Saccharomyces cerevisiae RNH202 Ribonuclease H2 subunit B [Q05635]

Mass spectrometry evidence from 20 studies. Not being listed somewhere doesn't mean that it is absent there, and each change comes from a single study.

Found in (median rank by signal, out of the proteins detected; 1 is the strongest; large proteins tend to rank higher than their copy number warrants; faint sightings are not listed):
- cultured cells; #2100 of 4100 (17 studies, middle half 2000 to 2500)

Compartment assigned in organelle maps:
- nucleus; yeast cells

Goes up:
- 2 h recovery vs YPE growth, wild type — Saccharomyces cerevisiae cells — 2.6× (n=3)
- desiccated and rehydrated soluble fraction vs total lysate — clarified lysate of Saccharomyces cerevisiae BY4742 cells from log-phase culture — 1.6× (n=3)

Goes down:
- tunicamycin (4 h) vs untreated — wild-type Saccharomyces cerevisiae cells grown in SCD medium — 4.4× (n=4)
- rpn4 deletion vs wild type, both untreated — wild-type Saccharomyces cerevisiae cells grown in SCD medium — 1.6× (n=4)
- tunicamycin (4 h) vs untreated, in rpn4 deletion cells — wild-type Saccharomyces cerevisiae cells grown in SCD medium — 2.1× (n=4)
- 46 °C for 10 min vs 25 °C — soluble fraction of Saccharomyces cerevisiae cultures — quantified only in 25 °C (n=3)
- 46 °C for 30 min vs 25 °C — soluble fraction of Saccharomyces cerevisiae cultures — quantified only in 25 °C (n=3)
- 2 h glycerol at 37°C vs glucose, wild type — Saccharomyces cerevisiae BY4741 cells — 1.7× (n=4)
- prior heat shock vs no heat shock, 1 h glucose starvation with antimycin A — haploid Saccharomyces cerevisiae cells grown in SCD medium — 1.5× (n=4)